RCSD1 (RCSD domain containing 1) in Sus scrofa [ENSSSCP00000006724]

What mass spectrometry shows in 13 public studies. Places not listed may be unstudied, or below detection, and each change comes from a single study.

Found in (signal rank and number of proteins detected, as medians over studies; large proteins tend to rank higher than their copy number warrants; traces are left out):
* heart left ventricle | rank 820 of 3500 (1 study)
* fermented sausage (Sus scrofa with Lactococcus lactis) | rank 730 of 1900 (1 study)
* longissimus dorsi muscle | rank 1400 of 5100 (1 study)
* lung | rank 1400 of 4600 (1 study)
* peripheral blood mononuclear cells | rank 1200 of 2800 (1 study)
* left atrium | rank 1700 of 5200 (1 study)
* right ventricle | rank 1700 of 5000 (1 study)
* left ventricle | rank 1700 of 5000 (1 study)
* right atrium | rank 1800 of 5200 (1 study)
* lung lower lobe | rank 1500 of 3200 (1 study)
* endometrium | rank 2000 of 5100 (1 study)
* lung | rank 1900 of 4200 (2 studies, 1400 to 2500)
* lung upper lobe | rank 1700 of 2900 (1 study)
* airway leukocytes | rank 1600 of 2400 (1 study)
* skeletal muscle | rank 1800 of 3000 (1 study)
* jejunum | rank 2200 of 3500 (1 study)
* liver | rank 2800 of 5600 (1 study)
* duodenum | rank 2200 of 3500 (1 study)